BUG1 (Binder of USO1 and GRH1 protein 1), Saccharomyces cerevisiae

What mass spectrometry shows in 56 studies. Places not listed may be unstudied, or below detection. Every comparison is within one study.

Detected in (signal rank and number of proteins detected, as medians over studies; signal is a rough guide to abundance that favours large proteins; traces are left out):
  colonies [#930 of 2500 (1 study)]
  cultured cells [#1700 of 3600 (49 studies, middle half 1300 to 2000)]
  meiotic cells [#1700 of 2600 (1 study)]

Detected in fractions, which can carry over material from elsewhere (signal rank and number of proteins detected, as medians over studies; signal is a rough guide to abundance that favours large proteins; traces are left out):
  cultured cells, crude membranes [#680 of 3500 (1 study)]

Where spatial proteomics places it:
  golgi apparatus [yeast cells]
  Golgi apparatus [yeast cells]

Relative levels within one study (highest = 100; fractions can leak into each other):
  fractions of cultured cells: crude membranes 100, whole 55, ER membranes, Rtn1 immunoisolation 24, carbonate-washed membranes 7

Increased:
  wild-type Saccharomyces cerevisiae cells grown in SCD medium | tunicamycin (4 h) vs untreated | 1.8x (n=4)
  soluble fraction of Saccharomyces cerevisiae cultures | 42 °C for 30 min vs 25 °C | 2.1x (n=6)
  Saccharomyces cerevisiae chemostat cultures at dilution rate 0.2 per hour | nitrogen limitation (C/N 50) vs carbon limitation | 3.6x (n=2)
  Saccharomyces cerevisiae chemostat cultures at dilution rate 0.2 per hour | nitrogen limitation (C/N 115) vs carbon limitation | 3.8x (n=2)
  whole-cell homogenate of Saccharomyces cerevisiae (strain SSY122) cells grown in SCD medium | 2 ug/ml tunicamycin (3 h) vs untreated | 1.5x (n=3)
  haploid Saccharomyces cerevisiae cells grown in SCD medium | prior heat shock vs no heat shock, 1 h glucose starvation | 1.8x (n=4)

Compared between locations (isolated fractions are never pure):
  Saccharomyces cerevisiae cells expressing Elo3 bait grown in SCD complete medium | Elo3-isolated ER membranes vs whole cell lysate | 7.5x lower (n=3)
  Saccharomyces cerevisiae cells expressing Rtn1 bait grown in SCD complete medium | Rtn1-isolated ER membranes vs whole cell lysate | 7.8x lower (n=3)

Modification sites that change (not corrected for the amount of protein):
  S170 phosphorylation (Q12191): Saccharomyces cerevisiae BY4741 cells | starvation vs exponential growth | 2.8x higher (n=2)
  S62 phosphorylation (Q12191): Saccharomyces cerevisiae cells grown in synthetic dextrose complete medium | rapamycin for 1 h vs untreated, in npr1 deletion cells | 1.5x higher (n=3)
  S62 phosphorylation (Q12191): Saccharomyces cerevisiae BY4741 cells | starvation vs exponential growth | 7x higher (n=2)
  S87 phosphorylation (Q12191): Saccharomyces cerevisiae cells grown in SD medium | 8 days of starvation vs exponential growth, both untreated | 2.6x higher (n=3)
  S87 phosphorylation (Q12191): Saccharomyces cerevisiae BY4741 cells | starvation vs exponential growth | 1.9x higher (n=2)
  T275 phosphorylation (Q12191): Saccharomyces cerevisiae wild-type cells grown in synthetic dextrose complete medium | nitrogen starvation vs exponential growth, wild type | 2.7x higher (n=6)
  T277 phosphorylation (Q12191): Saccharomyces cerevisiae cells grown in synthetic dextrose complete medium | rapamycin for 1 h vs untreated, in npr1 deletion cells | 3.7x higher (n=3)
  T277 phosphorylation (Q12191): Saccharomyces cerevisiae wild-type cells grown in synthetic dextrose complete medium | nitrogen starvation vs exponential growth, wild type | 2.3x higher (n=6)
  T292 phosphorylation (Q12191): Saccharomyces cerevisiae cells grown in synthetic dextrose complete medium | rapamycin for 1 h vs untreated, in npr1 deletion cells | 3.1x higher (n=3)
  T292 phosphorylation (Q12191): Saccharomyces cerevisiae wild-type cells grown in synthetic dextrose complete medium | nitrogen starvation vs exponential growth, wild type | 2.6x higher (n=6)
  T51 phosphorylation (Q12191): Saccharomyces cerevisiae cells grown in synthetic dextrose complete medium | rapamycin for 1 h vs untreated, in npr1 deletion cells | 2.6x higher (n=3)
  T57 phosphorylation (Q12191): Saccharomyces cerevisiae BY4741 cells | starvation vs exponential growth | 27x higher (n=2)